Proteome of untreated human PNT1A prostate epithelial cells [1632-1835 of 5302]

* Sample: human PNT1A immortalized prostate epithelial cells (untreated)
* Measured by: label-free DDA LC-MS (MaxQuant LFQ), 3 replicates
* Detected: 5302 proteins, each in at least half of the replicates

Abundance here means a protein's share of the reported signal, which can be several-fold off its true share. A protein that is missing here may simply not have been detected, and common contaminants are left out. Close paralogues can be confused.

1632. P4HA1 [P13674]: 72 ppm
1633. ARPC5 [O15511]: 72 ppm
1634. GRHPR [Q9UBQ7]: 72 ppm
1635. NUP160 [Q12769]: 72 ppm
1636. PFDN6 [O15212]: 72 ppm
1637. OAT [P04181]: 72 ppm
1638. PYM1 [Q9BRP8]: 71 ppm
1639. SYPL1 [Q16563]: 71 ppm
1640. CLPTM1 [O96005]: 71 ppm
1641. RNF40 [O75150]: 71 ppm
1642. UBE3C [Q15386]: 71 ppm
1643. ADK [P55263]: 71 ppm
1644. RRP12 [Q5JTH9]: 71 ppm
1645. PYCR1 [P32322]: 71 ppm
1646. SUCLG2 [Q96I99]: 71 ppm
1647. PPP2R1B [P30154]: 70 ppm
1648. UBFD1 [O14562]: 70 ppm
1649. DECR1 [Q16698]: 70 ppm
1650. AHCTF1 [Q8WYP5]: 70 ppm
1651. MRPL9 [Q9BYD2]: 70 ppm
1652. SEC23IP [Q9Y6Y8]: 70 ppm
1653. SNRPG/SNRPGP15 [P62308]: 70 ppm
1654. FN3KRP [Q9HA64]: 70 ppm
1655. CZIB [Q9NWV4]: 70 ppm
1656. MPDU1 [O75352]: 70 ppm
1657. METAP1 [P53582]: 70 ppm
1658. CLGN [O14967]: 69 ppm
1659. POFUT1 [Q9H488]: 69 ppm
1660. SKIC8 [Q9GZS3]: 69 ppm
1661. TXNDC17 [Q9BRA2]: 69 ppm
1662. PAPSS1 [O43252]: 69 ppm
1663. ALDH4A1 [P30038]: 69 ppm
1664. MYO18A [Q92614]: 69 ppm
1665. TXNDC12 [O95881]: 69 ppm
1666. SACM1L [Q9NTJ5]: 69 ppm
1667. STAG2 [Q8N3U4]: 69 ppm
1668. CCT6B [Q92526]: 69 ppm, seen in 2 of 3
1669. LSM4 [Q9Y4Z0]: 69 ppm
1670. PELP1 [Q8IZL8]: 69 ppm
1671. CUTA [O60888]: 69 ppm
1672. MAP3K20 [Q9NYL2]: 69 ppm
1673. PPP2R2A [P63151]: 69 ppm
1674. SIN3A [Q96ST3]: 69 ppm
1675. TRMT6 [Q9UJA5]: 69 ppm
1676. SNX27 [Q96L92]: 68 ppm
1677. CDC42BPB [Q9Y5S2]: 68 ppm
1678. TRMT10C [Q7L0Y3]: 68 ppm
1679. PCYT1A [P49585]: 68 ppm
1680. VPS4B [O75351]: 68 ppm
1681. COPZ1 [P61923]: 68 ppm
1682. ARFGEF1 [Q9Y6D6]: 68 ppm
1683. CUL1 [Q13616]: 68 ppm
1684. ARF6 [P62330]: 68 ppm
1685. APEH [P13798]: 68 ppm
1686. PARP14 [Q460N5]: 68 ppm
1687. BCAS2 [O75934]: 68 ppm
1688. HDAC2 [Q92769]: 67 ppm
1689. TM9SF4 [Q92544]: 67 ppm
1690. CRTAP [O75718]: 67 ppm
1691. PTGFRN [Q9P2B2]: 67 ppm
1692. TBCE [Q15813]: 67 ppm
1693. LIG3 [P49916]: 67 ppm
1694. PRPSAP2 [O60256]: 67 ppm
1695. SORD [Q00796]: 67 ppm
1696. ADI1 [Q9BV57]: 67 ppm
1697. SCAMP3 [O14828]: 67 ppm
1698. DAB2 [P98082]: 67 ppm
1699. RBM22 [Q9NW64]: 67 ppm
1700. POP1 [Q99575]: 67 ppm
1701. ISG15 [P05161]: 66 ppm
1702. SNRPB2 [P08579]: 66 ppm
1703. CHMP2A [O43633]: 66 ppm
1704. HDHD5 [Q9BXW7]: 66 ppm
1705. PBRM1 [Q86U86]: 66 ppm
1706. GLG1 [Q92896]: 66 ppm
1707. MRPS22 [P82650]: 66 ppm
1708. CYB5A [P00167]: 66 ppm
1709. CLPTM1L [Q96KA5]: 66 ppm
1710. PKP2 [Q99959]: 66 ppm
1711. HSPA2 [P54652]: 66 ppm
1712. CLUH [O75153]: 66 ppm
1713. CBR1 [P16152]: 66 ppm
1714. TSR1 [Q2NL82]: 66 ppm
1715. ASCC3 [Q8N3C0]: 66 ppm
1716. MRPS23 [Q9Y3D9]: 66 ppm
1717. DPP9 [Q86TI2]: 66 ppm
1718. RBM15 [Q96T37]: 65 ppm
1719. YBX3 [P16989]: 65 ppm
1720. IST1 [P53990]: 65 ppm
1721. CBX1 [P83916]: 65 ppm
1722. PHPT1 [Q9NRX4]: 65 ppm
1723. RHOA [P61586]: 65 ppm
1724. KDM1A [O60341]: 65 ppm
1725. ANKHD1 [Q8IWZ3]: 65 ppm
1726. MAP1S [Q66K74]: 64 ppm
1727. HPCAL1 [P37235]: 64 ppm
1728. CUL3 [Q13618]: 64 ppm
1729. GNG12 [Q9UBI6]: 64 ppm
1730. GFUS [Q13630]: 64 ppm
1731. GYG1 [P46976]: 64 ppm
1732. RTN1 [Q16799]: 64 ppm
1733. TMSB10 [P63313]: 64 ppm
1734. PIGT [Q969N2]: 64 ppm
1735. ARL8A [Q96BM9]: 64 ppm
1736. TBCD [Q9BTW9]: 64 ppm
1737. DNM1 [Q05193]: 64 ppm
1738. ITPR3 [Q14573]: 64 ppm
1739. DHX36 [Q9H2U1]: 64 ppm
1740. FAM114A1 [Q8IWE2]: 64 ppm
1741. NANS [Q9NR45]: 64 ppm
1742. MRPS7 [Q9Y2R9]: 63 ppm
1743. SEC24B [O95487]: 63 ppm
1744. MANF [P55145]: 63 ppm
1745. ARPC3 [O15145]: 63 ppm
1746. MRPS34 [P82930]: 63 ppm
1747. CAMK2D [Q13557]: 63 ppm
1748. STRBP [Q96SI9]: 63 ppm
1749. CHMP6 [Q96FZ7]: 63 ppm
1750. PCK2 [Q16822]: 63 ppm
1751. KPNA4 [O00629]: 63 ppm
1752. PIN1 [Q13526]: 63 ppm
1753. SLC16A3 [O15427]: 63 ppm
1754. MYCBP [Q99417]: 63 ppm
1755. QSOX2 [Q6ZRP7]: 63 ppm
1756. POGZ [Q7Z3K3]: 63 ppm
1757. PRPF3 [O43395]: 63 ppm
1758. ZNF512 [Q96ME7]: 63 ppm
1759. ZNF207 [O43670]: 63 ppm
1760. WFS1 [O76024]: 63 ppm
1761. DDX20 [Q9UHI6]: 63 ppm
1762. PLBD2 [Q8NHP8]: 63 ppm
1763. LNPEP [Q9UIQ6]: 63 ppm
1764. PAIP1 [Q9H074]: 63 ppm
1765. NACC1 [Q96RE7]: 62 ppm
1766. ISOC1 [Q96CN7]: 62 ppm
1767. CRIP2 [P52943]: 62 ppm
1768. PPWD1 [Q96BP3]: 62 ppm
1769. YTHDF2 [Q9Y5A9]: 62 ppm
1770. SMS [P52788]: 62 ppm
1771. SCAF8 [Q9UPN6]: 62 ppm
1772. PYCARD [Q9ULZ3]: 62 ppm
1773. CSNK1A1 [P48729]: 62 ppm
1774. SDAD1 [Q9NVU7]: 62 ppm
1775. GBP2 [P32456]: 62 ppm
1776. MARK3 [P27448]: 62 ppm
1777. MARK2 [Q7KZI7]: 62 ppm
1778. HIP1 [O00291]: 62 ppm
1779. DYNC1LI1 [Q9Y6G9]: 62 ppm
1780. CDKN2AIP [Q9NXV6]: 62 ppm
1781. PPP5C [P53041]: 62 ppm
1782. RAB32 [Q13637]: 61 ppm
1783. SF3B4 [Q15427]: 61 ppm
1784. VTA1 [Q9NP79]: 61 ppm
1785. KPNA3 [O00505]: 61 ppm
1786. GTPBP1 [O00178]: 61 ppm
1787. ARHGEF2 [Q92974]: 61 ppm
1788. YARS2 [Q9Y2Z4]: 61 ppm
1789. CPD [O75976]: 61 ppm
1790. PRRC2A [P48634]: 61 ppm
1791. DNPEP [Q9ULA0]: 60 ppm
1792. MRPL39 [Q9NYK5]: 60 ppm
1793. ANXA8L1 [Q5VT79]: 60 ppm
1794. DHRS4 [Q9BTZ2]: 60 ppm
1795. TXLNA [P40222]: 60 ppm
1796. CSTF2 [P33240]: 60 ppm
1797. UBE4A [Q14139]: 60 ppm
1798. CMBL [Q96DG6]: 60 ppm
1799. PRKAA1 [Q13131]: 60 ppm
1800. RRAS [P10301]: 60 ppm
1801. IPO4 [Q8TEX9]: 60 ppm
1802. BMS1 [Q14692]: 60 ppm
1803. DCXR [Q7Z4W1]: 60 ppm
1804. TMED2 [Q15363]: 59 ppm
1805. PSMF1 [Q92530]: 59 ppm
1806. TBC1D15 [Q8TC07]: 59 ppm
1807. SH3GLB1 [Q9Y371]: 59 ppm
1808. EPS15L1 [Q9UBC2]: 59 ppm
1809. PRCP [P42785]: 59 ppm
1810. EXOSC10 [Q01780]: 59 ppm
1811. THYN1 [Q9P016]: 59 ppm
1812. MYL1/MYL3 [P05976]: 59 ppm
1813. FDFT1 [P37268]: 59 ppm
1814. RNASEH2A [O75792]: 59 ppm
1815. ARFGAP1 [Q8N6T3]: 59 ppm
1816. UCHL5 [Q9Y5K5]: 58 ppm
1817. GATAD2B [Q8WXI9]: 58 ppm
1818. NAA25 [Q14CX7]: 58 ppm
1819. SLC1A5 [Q15758]: 58 ppm
1820. GTF2F2 [P13984]: 58 ppm
1821. AKT1 [P31749]: 58 ppm
1822. NECTIN2 [Q92692]: 58 ppm
1823. ECE1 [P42892]: 58 ppm
1824. TMEM214 [Q6NUQ4]: 58 ppm
1825. UBE2C [O00762]: 58 ppm
1826. AKAP9 [Q99996]: 58 ppm
1827. TGOLN2 [O43493]: 58 ppm
1828. PLCB3 [Q01970]: 58 ppm
1829. FAM162A [Q96A26]: 58 ppm
1830. NUP188 [Q5SRE5]: 58 ppm
1831. ATOX1 [O00244]: 58 ppm
1832. GLYR1 [Q49A26]: 58 ppm
1833. MRPL4 [Q9BYD3]: 58 ppm
1834. ADRM1 [Q16186]: 58 ppm
1835. CPT1A [P50416]: 58 ppm